TEKT2 (Tektin) in Sus scrofa

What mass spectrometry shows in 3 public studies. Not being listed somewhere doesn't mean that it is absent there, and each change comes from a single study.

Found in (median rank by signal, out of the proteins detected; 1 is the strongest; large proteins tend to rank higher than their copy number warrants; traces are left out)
sperm	#140 of 1700 (1 study)
sperm	#180 of 1800 (1 study)
lung	#500 of 920 (1 study)